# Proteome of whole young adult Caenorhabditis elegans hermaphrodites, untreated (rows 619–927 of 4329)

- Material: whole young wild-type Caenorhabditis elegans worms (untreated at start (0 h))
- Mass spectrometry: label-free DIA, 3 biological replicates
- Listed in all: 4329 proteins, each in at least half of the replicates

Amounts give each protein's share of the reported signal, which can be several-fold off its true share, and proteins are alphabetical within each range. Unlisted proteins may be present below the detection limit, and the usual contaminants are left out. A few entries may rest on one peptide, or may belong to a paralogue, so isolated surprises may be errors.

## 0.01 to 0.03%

| Gene | Protein id | Name |
| --- | --- | --- |
| aagr-3 | Q9U3F8 | Glucosidase II subunit alpha |
| aass-1 | O44503 | Saccharopine dehydrogenase |
| AC3.5 | Q17405 | Aminopeptidase-like protein AC3.5 |
| acbp-3 | Q20507 | Acyl-CoA-binding protein homolog 3 |
| acdh-12 | Q19057 | Very long-chain specific acyl-CoA dehydrogenase, mitochondrial |
| acdh-7 | Q22781 | Medium-chain specific acyl-CoA dehydrogenase, mitochondrial |
| acdh-9 | Q95YB2 | Isobutyryl-CoA dehydrogenase, mitochondrial |
| acly-1 | P53585 | Probable ATP-citrate synthase |
| acly-2 | P90731 | ATP-citrate synthase |
| acs-13 | Q9N302 | Long-chain-fatty-acid--CoA ligase |
| adah-1 | H2KYI5 | adenosine deaminase |
| adh-1 | Q17334 | Alcohol dehydrogenase 1 |
| adh-5 | Q17335 | Alcohol dehydrogenase class-3 |
| ads-1 | O45218 | Alkyldihydroxyacetonephosphate synthase |
| ahsa-1 | Q93168 | Activator of Hsp90 ATPase AHSA1-like N-terminal domain-containing protein |
| alh-12 | Q7Z1Q3 | Aldehyde dehydrogenase domain-containing protein |
| alh-4 | O16518 | Aldehyde dehydrogenase |
| alh-6 | G5EC31 | Multifunctional fusion protein |
| alx-1 | P34552 | Apoptosis-linked gene 2-interacting protein X 1 |
| app-1 | O44750 | Xaa-Pro aminopeptidase app-1 |
| aprt-1 | P91455 | Adenine phosphoribosyltransferase |
| aqp-7 | Q21473 | Aquaporin-9 |
| asg-1 | P90921 | Probable ATP synthase subunit g 1, mitochondrial |
| asp-13 | Q22972 | Peptidase A1 domain-containing protein |
| asp-4 | Q21966 | Aspartic protease 4 |
| asp-5 | O01532 | Peptidase A1 domain-containing protein |
| atic-1 | Q95QQ4 | Bifunctional purine biosynthesis protein ATIC |
| bcat-1 | P54688 | Branched-chain-amino-acid aminotransferase, cytosolic |
| bckd-1A | O45924 | 2-oxoisovalerate dehydrogenase subunit alpha, mitochondrial |
| bckd-1b | Q93619 | 2-oxoisovalerate dehydrogenase subunit beta, mitochondrial |
| C02D5.4 | D7SFI3 | Glutathione S-transferase omega |
| C02G6.2 | Q17593 | Insulin-degrading enzyme |
| C06A6.4 | Q17686 | N-acyl-aliphatic-L-amino acid amidohydrolase |
| C18B2.5 | Q18076 | G domain-containing protein |
| C27H6.8 | O17606 | MYG1 protein C27H6.8 |
| C28H8.3 | Q09475 | Uncharacterized helicase C28H8.3 |
| C32F10.8 | O01685 | alanine transaminase |
| C36A4.4 | Q18493 | Probable UDP-N-acetylglucosamine pyrophosphorylase |
| C37C3.2 | Q22918 | Eukaryotic translation initiation factor 5 |
| cap-1 | P34685 | F-actin-capping protein subunit alpha |
| cars-1 | A0A061ACL3 | Cysteine--tRNA ligase, cytoplasmic |
| cbd-1 | O45599 | Chitin-binding domain protein cbd-1 |
| cbl-1 | O02215 | plant cystathionine gamma-synthase |
| ccg-1 | Q9NA39 | Conserved Cysteine/Glycine domain protein |
| cchl-1 | P53703 | Probable holocytochrome-c-type synthase |
| cdc-48.2 | P54812 | Transitional endoplasmic reticulum ATPase homolog 2 |
| CELE_D2092.4 | P91194 | Thioredoxin domain-containing protein |
| CELE_E02D9.1 | Q8MXD9 | K Homology domain-containing protein |
| CELE_F20G2.2 | Q93545 | DeHydrogenases, Short chain |
| CELE_F33D11.10 | O44781 | RNA helicase |
| CELE_F35D11.4 | Q20034 | CYTH domain-containing protein |
| CELE_F36A2.7 | P90860 | Cytochrome c oxidase subunit 4 |
| CELE_F44E7.4 | Q8MXK1 | Insulin-degrading enzyme |
| CELE_F45H10.2 | O45525 | Cytochrome b-c1 complex subunit 8 |
| CELE_F46A8.5 | O01331 | Galectin |
| CELE_F46H5.7 | H2L048 | AMPK1_CBM domain-containing protein |
| CELE_F55B11.3 | O17893 | DUF19 domain-containing protein |
| CELE_F56F11.4 | Q8MXF1 | AAA+ ATPase domain-containing protein |
| CELE_K02F3.9 | Q21151 | DUF148 domain-containing protein |
| CELE_K07E3.4 | Q21284 | formate--tetrahydrofolate ligase |
| CELE_K09E2.3 | Q21392 | DUF1513 domain-containing protein |
| CELE_R13H4.2 | A5Z2W3 | Uncharacterized protein |
| CELE_T02D1.8 | G5ECA7 | DUF4440 domain-containing protein |
| CELE_T03F1.11 | P91423 | EF-hand domain-containing protein |
| CELE_T14G8.3 | Q22515 | Hypoxia up-regulated protein 1 |
| CELE_VF13D12L.3 | G5EDW8 | Malate dehydrogenase |
| CELE_Y16B4A.2 | K8ESM2 | Carboxypeptidase |
| CELE_Y37E3.17 | H2L0N9 | Dimethylglycine dehydrogenase, mitochondrial |
| CELE_Y39G8B.1 | Q9NAI5 | NADP-dependent oxidoreductase domain-containing protein |
| CELE_Y47G6A.15 | Q65XX4 | DUF148 domain-containing protein |
| CELE_Y47G6A.22 | Q8MXS8 | DeHydrogenases, Short chain |
| CELE_Y47G6A.33 | A5A8P5 | C6 domain-containing protein |
| CELE_Y50D4B.4 | A0A0K3ASH9 | PAW domain-containing protein |
| CELE_Y53G8AR.6 | Q9N3G0 | SAP domain-containing protein |
| CELE_Y55F3AM.13 | Q9N362 | FH2 domain-containing protein |
| CELE_Y69E1A.5 | Q9XW37 | Phosphatidylethanolamine-binding protein |
| CELE_Y73E7A.1 | Q9GUM1 | Coiled-coil domain-containing protein |
| CELE_ZK1320.9 | Q09657 | Acetyl-CoA hydrolase |
| CELE_ZK1321.4 | G5EFP2 | PDZ domain-containing protein |
| cey-1 | O62213 | CSD domain-containing protein |
| chdp-1 | P91027 | Calponin homology domain-containing protein |
| chp-1 | G5EEI8 | Cysteine and histidine-rich domain-containing protein 1 |
| clec-63 | O45444 | C-type LECtin |
| clik-2 | Q09936 | Calponin-like protein clik-2 |
| clu-1 | P34466 | Clustered mitochondria protein homolog |
| cnx-1 | P34652 | Calnexin |
| col-184 | I2HA94 | Nematode cuticle collagen N-terminal domain-containing protein |
| copa-1 | Q9N4H7 | Coatomer subunit alpha |
| copb-2 | Q20168 | Probable coatomer subunit beta' |
| cox-5b | P90849 | COX5B-domain-containing protein |
| cpg-1 | Q17802 | Chondroitin proteoglycan 1 |
| cpg-2 | P41996 | Chondroitin proteoglycan-2 |
| cpn-4 | O44727 | Calponin-homology (CH) domain-containing protein |
| csn-5 | P91001 | COP9 signalosome complex subunit 5 |
| csr-1 | H2KZD5 | Piwi domain-containing protein |
| ctc-2 | P24894 | Cytochrome c oxidase subunit 2 |
| cth-2 | P55216 | Putative cystathionine gamma-lyase 2 |
| ctl-1 | O61235 | Catalase-2 |
| ctps-1 | G5EC98 | CTP synthase |
| cysl-3 | O01592 | Cysteine synthase 3 |
| daf-22 | G5EDP2 | Non-specific lipid-transfer protein-like 2 |
| dbt-1 | Q23571 | Lipoamide acyltransferase component of branched-chain alpha-keto acid dehydrogenase complex, mitochondrial |
| decr-1.1 | Q93761 | Uncharacterized oxidoreductase F53C11.3 |
| dhgd-1 | G5EE46 | D-2-hydroxyglutarate dehydrogenase, mitochondrial |
| dnj-13 | Q20774 | DnaJ homolog subfamily B member 13 |
| dnj-19 | O16303 | DNaJ domain (Prokaryotic heat shock protein) |
| dnj-27 | Q9XWE1 | DnaJ homolog subfamily C member 10 |
| dnpp-1 | Q19087 | Aspartyl aminopeptidase |
| dpy-30 | Q10661 | Dosage compensation protein dpy-30 |
| dpyd-1 | Q18164 | Dihydropyrimidine dehydrogenase [NADP(+)] |
| drr-2 | O45781 | RRM domain-containing protein |
| dss-1 | Q95Y72 | Probable 26S proteasome complex subunit dss-1 |
| dyci-1 | O45087 | WD_REPEATS_REGION domain-containing protein |
| ears-1 | Q23315 | glutamate--tRNA ligase |
| ech-5 | O45106 | Enoyl-CoA hydratase, mitochondrial |
| ech-7 | Q9NEZ8 | Probable enoyl-CoA hydratase, mitochondrial |
| egl-45 | P34339 | Eukaryotic translation initiation factor 3 subunit A |
| eif-1.a | Q9TXU7 | Eukaryotic translation initiation factor 4C |
| eif-2alpha | Q9BKU3 | Eukaryotic translation initiation factor 2 subunit 1 |
| eif-3.C | O02328 | Eukaryotic translation initiation factor 3 subunit C |
| eif-3.D | P30642 | Eukaryotic translation initiation factor 3 subunit D |
| eif-3.E | O61820 | Eukaryotic translation initiation factor 3 subunit E |
| eif-3.G | Q19706 | Eukaryotic translation initiation factor 3 subunit G |
| eif-3.H | O01974 | Eukaryotic translation initiation factor 3 subunit H |
| eif-3.I | Q965S8 | Eukaryotic translation initiation factor 3 subunit I |
| eif-3.K | Q9XUP3 | Eukaryotic translation initiation factor 3 subunit K |
| eif-3.L | Q95QW0 | Eukaryotic translation initiation factor 3 subunit L |
| epi-1 | Q21313 | Laminin-like protein epi-1 |
| erfa-1 | O16520 | Eukaryotic peptide chain release factor subunit 1 |
| erfa-3 | O45622 | Tr-type G domain-containing protein |
| erm-1 | G5EBK3 | Moesin/ezrin/radixin homolog 1 |
| F09B12.3 | O62146 | Putative phospholipase B-like 2 |
| F15G9.1 | Q10033 | Uncharacterized protein F15G9.1 |
| F49C12.11 | Q20588 | Translation machinery-associated protein 7 homolog |
| famh-136 | P30629 | FAM161 homolog famh-136 |
| fars-3 | Q19713 | Phenylalanine--tRNA ligase beta subunit |
| fasn-1 | P91871 | Fatty acid synthase |
| gale-1 | Q564Q1 | UDP-glucose 4-epimerase |
| gana-1 | Q21801 | Alpha-galactosidase |
| gars-1 | Q10039 | Glycine--tRNA ligase |
| gas-1 | Q93873 | Probable NADH dehydrogenase [ubiquinone] iron-sulfur protein 2, mitochondrial |
| gcsh-2 | Q20634 | Glycine cleavage system H protein |
| gfat-2 | Q19699 | glutamine--fructose-6-phosphate transaminase (isomerizing) |
| glrx-3 | H2KZJ5 | Glutaredoxin 3 |
| glrx-5 | Q9XTU9 | Glutaredoxin-related protein 5, mitochondrial |
| grd-14 | O02153 | GRounDhog (Hedgehog-like family) |
| grd-3 | Q9TYW7 | Ground-like domain-containing protein |
| gst-13 | Q22814 | glutathione transferase |
| gst-36 | Q09607 | Probable glutathione S-transferase gst-36 |
| gsy-1 | Q9U2D9 | Glycogen [starch] synthase |
| gyf-1 | Q09237 | GYF domain-containing protein gyf-1 |
| gyg-1 | H2KYQ5 | Glycogenin-1 |
| hacl-1 | Q17475 | 2-hydroxyacyl-CoA lyase |
| hadb-1 | P34255 | Probable 3-ketoacyl-CoA thiolase |
| haly-1 | Q20502 | Histidine ammonia-lyase |
| hgo-1 | Q9Y041 | Homogentisate 1,2-dioxygenase |
| hmg-1.1 | G5EFV4 | HMG box domain-containing protein |
| hpo-19 | O16521 | NADH-cytochrome b5 reductase |
| hrg-11.3 | G5ECR0 | C-type LECtin |
| hsp-12.2 | P34328 | Heat shock protein Hsp-12.2 |
| hsr-9 | Q7JKP6 | Protein hsr-9 |
| hum-4 | Q20456 | Myosin motor domain-containing protein |
| idh-2 | O17643 | Isocitrate dehydrogenase [NADP] |
| idhb-1 | Q93353 | Probable isocitrate dehydrogenase [NAD] subunit beta, mitochondrial |
| ifa-4 | P90900 | Intermediate filament protein ifa-4 |
| ife-1 | O45551 | Eukaryotic translation initiation factor 4E-1 |
| ifet-1 | Q20898 | Translational repressor ifet-1 |
| ifg-1 | Q21531 | MIF4G domain-containing protein |
| ima-2 | P91276 | Importin subunit alpha-2 |
| ima-3 | Q19969 | Importin subunit alpha-3 |
| inos-1 | G5ED01 | Inositol-3-phosphate synthase |
| irg-7 | A0A131MBU3 | Protein irg-7 |
| irg-8 | H2L0Q1 | CUB_2 domain-containing protein |
| ivns-1 | Q21854 | BTB domain-containing protein |
| K12H4.7 | P34528 | Putative serine protease K12H4.7 |
| kin-19 | P42168 | Casein kinase I isoform alpha |
| kynu-1 | Q18026 | Kynureninase |
| lap-1 | P34629 | Leucine aminopeptidase 1 |
| lars-1 | Q09996 | Leucine--tRNA ligase |
| lbp-5 | O01814 | Fatty acid-binding protein homolog 5 |
| ldh-1 | Q27888 | L-lactate dehydrogenase |
| lec-3 | Q09581 | 32 kDa beta-galactoside-binding lectin lec-3 |
| lec-4 | Q18625 | Galectin |
| lin-53 | P90916 | Probable histone-binding protein lin-53 |
| lrch-1 | Q17989 | Calponin-homology (CH) domain-containing protein |
| lsm-3 | Q9U1W8 | U6 snRNA-associated Sm-like protein LSm3 |
| lsm-7 | Q23543 | U6 snRNA-associated Sm-like protein LSm7 |
| lys-1 | O62415 | Lysozyme-like protein 1 |
| lys-4 | Q20964 | LYSozyme |
| map-2 | H1UBK1 | Methionine aminopeptidase 2 |
| maph-1.1 | P91859 | Microtubule-associated protein homolog maph-1.1 |
| marb-1 | Q20062 | Isochorismatase domain-containing protein 1 |
| mbf-1 | Q9XTV4 | HTH cro/C1-type domain-containing protein |
| mce-1 | G5EEG4 | Methylmalonyl-CoA epimerase, mitochondrial |
| mig-6 | O76840 | Papilin |
| mmcm-1 | Q23381 | Probable methylmalonyl-CoA mutase, mitochondrial |
| moma-1 | Q21154 | MICOS complex subunit MIC27 |
| msp-78 | Q94053 | Major sperm protein 78 |
| mtch-1 | H2KYJ5 | Mitochondrial carrier |
| mtrr-1 | Q17574 | Methionine synthase reductase |
| mtss-1 | P34496 | Single-stranded DNA-binding protein, mitochondrial |
| mua-6 | O02365 | Intermediate filament protein ifa-2 |
| mup-4 | Q21281 | Transmembrane matrix receptor MUP-4 |
| ndua-5 | Q18359 | Probable NADH dehydrogenase [ubiquinone] 1 alpha subcomplex subunit 5 |
| nduf-11 | Q17512 | Complex I-B14.7 |
| nduf-7 | Q94360 | Probable NADH dehydrogenase [ubiquinone] iron-sulfur protein 7, mitochondrial |
| nduf-9 | Q9N3H3 | NADH dehydrogenase [ubiquinone] 1 alpha subcomplex subunit 9, mitochondrial |
| nep-17 | O45569 | Peptidase_M13_N domain-containing protein |
| nex-3 | Q27473 | Annexin |
| nkb-1 | Q93235 | Sodium/potassium-transporting ATPase subunit beta-1 |
| npp-1 | Q21295 | Nucleoporin Nup54 alpha-helical domain-containing protein |
| nrfl-1 | G5EDM4 | Na(+)/H(+) exchange regulatory cofactor-like protein nrfl-1 |
| ntfc-1 | Q95X21 | Cytosolic purine 5'-nucleotidase |
| nubp-1 | Q93459 | Cytosolic Fe-S cluster assembly factor NUBP1 homolog |
| nucl-1 | O45181 | Nucleolin homolog 1 |
| nud-1 | G5EE74 | Nuclear migration protein nudC |
| nuo-1 | Q17880 | NADH dehydrogenase [ubiquinone] flavoprotein 1, mitochondrial |
| nuo-2 | Q86NC2 | NADH dehydrogenase [ubiquinone] iron-sulfur protein 3, mitochondrial |
| nuo-4 | Q21233 | NADH dehydrogenase [ubiquinone] 1 alpha subcomplex subunit 10, mitochondrial |
| nuo-5 | Q9N4Y8 | NADH-ubiquinone oxidoreductase 75 kDa subunit, mitochondrial |
| ostb-1 | P45971 | Dolichyl-diphosphooligosaccharide--protein glycosyltransferase 48 kDa subunit |
| oxy-5 | A7DT45 | Uncharacterized protein |
| pah-1 | P90925 | Phenylalanine-4-hydroxylase |
| pars-1 | Q22620 | proline--tRNA ligase |
| pbs-3 | Q23237 | Proteasome subunit beta type-3 |
| pbs-4 | P91477 | Proteasome subunit beta type-2 |
| pbs-6 | P34286 | Proteasome subunit beta type-1 |
| pbs-7 | P90868 | Proteasome subunit beta |
| pcca-1 | Q19842 | Propionyl-CoA carboxylase alpha chain, mitochondrial |
| pfd-2 | Q9N5M2 | Prefoldin subunit 2 |
| pfd-5 | Q21993 | Probable prefoldin subunit 5 |
| pfd-6 | P52554 | Probable prefoldin subunit 6 |
| pfk-1.1 | Q9TZL8 | ATP-dependent 6-phosphofructokinase 1 |
| pfn-3 | Q21193 | Profilin-3 |
| pgm-1 | Q21742 | phosphoglucomutase (alpha-D-glucose-1,6-bisphosphate-dependent) |
| pgm-2 | O45934 | Phosphoglucomutase-2 |
| pgm-3 | Q19680 | Phosphoacetylglucosamine mutase |
| phdh-1 | O17626 | D-3-phosphoglycerate dehydrogenase |
| pmp-5 | H2L034 | ABC transporter domain-containing protein |
| pod-2 | H2L0M0 | Acetyl-CoA carboxylase |
| ppm-1.A | Q19775 | Protein phosphatase ppm-1.A |
| prps-1 | Q6AHR3 | ribose-phosphate diphosphokinase |
| prx-12 | Q19189 | Peroxisome assembly protein 12 |
| psme-3 | Q95PZ7 | Proteasome activator complex subunit 3 |
| qars-1 | O62431 | Probable glutamine--tRNA ligase |
| rab-7 | Q23146 | Ras-related protein Rab-7a |
| rad-23 | Q23451 | UV excision repair protein RAD23 |
| ribo-1 | Q9GZH4 | Dolichyl-diphosphooligosaccharide--protein glycosyltransferase subunit 1 |
| rml-1 | Q9XUS6 | UTP--glucose-1-phosphate uridylyltransferase |
| rnr-1 | Q03604 | Ribonucleoside-diphosphate reductase large subunit |
| rpn-1 | Q9GZH5 | 26S proteasome non-ATPase regulatory subunit 2 |
| rpn-12 | Q23449 | 26S proteasome non-ATPase regulatory subunit 8 |
| rpn-2 | Q18115 | 26S proteasome non-ATPase regulatory subunit 1 |
| rpn-3 | Q04908 | 26S proteasome non-ATPase regulatory subunit 3 |
| rpn-6.1 | Q20938 | Probable 26S proteasome regulatory subunit rpn-6.1 |
| rpn-9 | Q22253 | 26S proteasome non-ATPase regulatory subunit 13 |
| rps-27A | P37165 | Ubiquitin-like protein 1-ribosomal protein eS31 fusion protein |
| rpt-1 | Q18787 | 26S proteasome regulatory subunit 7 |
| rpt-4 | O17071 | Probable 26S proteasome regulatory subunit 10B |
| rpt-6 | Q9XTT9 | 26S proteasome regulatory subunit 8 |
| rsp-2 | Q23120 | Probable splicing factor, arginine/serine-rich 2 |
| rsp-6 | Q18409 | Probable splicing factor, arginine/serine-rich 6 |
| semo-1 | Q9XXF9 | Methanethiol oxidase |
| skr-1 | G5ECU1 | Skp1-related protein |
| snr-1 | Q17348 | Small nuclear ribonucleoprotein Sm D3 |
| snr-2 | P91918 | Probable small nuclear ribonucleoprotein-associated protein B |
| snr-3 | Q10013 | Probable small nuclear ribonucleoprotein Sm D1 |
| snx-3 | Q9XW41 | Sorting nexin-3 |
| sod-2 | P31161 | Superoxide dismutase [Mn] 1, mitochondrial |
| sod-3 | P41977 | Superoxide dismutase [Mn] 2, mitochondrial |
| spc-1 | G4S034 | Spectrin alpha chain |
| spp-10 | Q4JFH6 | Saposin B-type domain-containing protein |
| sqv-4 | Q19905 | UDP-glucose 6-dehydrogenase |
| sucg-1 | P53589 | Succinate--CoA ligase [GDP-forming] subunit beta, mitochondrial |
| sucl-2 | O02642 | Succinate--CoA ligase [ADP/GDP-forming] subunit alpha, mitochondrial |
| sup-36 | Q94207 | SUPpressor |
| sur-5 | Q21166 | Acetoacetyl-CoA synthetase |
| T22D1.3 | Q9GZH3 | Inosine-5'-monophosphate dehydrogenase |
| tba-4 | G5EDD4 | Tubulin alpha chain |
| tin-13 | O45319 | Mitochondrial import inner membrane translocase subunit tim-13 |
| tomm-20 | Q19766 | Mitochondrial import receptor subunit TOM20 homolog |
| tomm-22 | O17287 | Mitochondrial import receptor subunit TOM22 homolog |
| tppp-1 | P91127 | Tubulin polymerization-promoting protein homolog |
| trap-2 | Q22169 | Translocon-associated protein subunit beta |
| try-10 | E1B6T7 | Peptidase S1 domain-containing protein |
| tspo-1 | B3WFW9 | TspO/MBR family protein |
| tth-1 | O17389 | Thymosin beta |
| ttr-31 | Q93805 | Transthyretin-like family protein |
| ttr-46 | Q22285 | Transthyretin-like protein 46 |
| ttr-6 | O17345 | Transthyretin-like family protein |
| ttx-7 | Q19420 | Inositol monophosphatase ttx-7 |
| txdc-12.1 | Q9NA78 | Thioredoxin domain-containing protein |
| ubc-18 | Q21633 | Ubiquitin-conjugating enzyme E2 ubc-18 |
| ubc-7 | P34477 | Probable ubiquitin-conjugating enzyme E2 7 |
| ubc-9 | Q95017 | SUMO-conjugating enzyme UBC9 |
| ubh-4 | Q09444 | Ubiquitin carboxyl-terminal hydrolase ubh-4 |
| ucr-11 | Q8MXI1 | Cytochrome b-c1 complex subunit 10 |
| ule-4 | O62053 | UPF0375 protein ule-4 |
| unc-60 | Q07749 | Actin-depolymerizing factor 2, isoform c |
| usp-14 | Q17361 | Ubiquitin carboxyl-terminal hydrolase 14 |
| vab-10 | G5ECP9 | Spectrin beta chain |
| vbh-1 | Q95XY1 | RNA helicase |
| vha-19 | Q9TYW1 | V-type proton ATPase subunit S1 |
| wago-1 | Q21770 | Argonaute protein wago-1 |
| wah-1 | Q9U229 | Pyr_redox_2 domain-containing protein |
| wars-1 | G5EDY2 | Tryptophan--tRNA ligase, cytoplasmic |
| xpf-1 | G5EBZ1 | DNA repair endonuclease XPF |
| zfp-1 | P34447 | Zinc finger protein zfp-1 |
| ZK1307.1 | Q09359 | Uncharacterized protein ZK1307.1 |